# FBL protein (FBL), Bos taurus [F1MM59]

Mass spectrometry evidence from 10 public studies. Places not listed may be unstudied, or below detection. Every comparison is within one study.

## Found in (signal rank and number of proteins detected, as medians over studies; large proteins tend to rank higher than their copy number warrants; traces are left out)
myoblasts: #290 of 4800 (1 study)
MDBK cells (Bos taurus with Caprine alphaherpesvirus 1): #610 of 3100 (1 study)
granulosa cells: #700 of 4100 (1 study)
MDBK cells: #650 of 3100 (1 study)
rumen epithelium: #700 of 3000 (1 study)
anterior pituitary: #830 of 3800 (1 study)
cumulus cells: #640 of 2100 (1 study)
blastocyst: #750 of 2200 (2 studies, 460 to 1000)
endometrial epithelial cells: #700 of 1700 (1 study)
testis: #1500 of 4400 (1 study)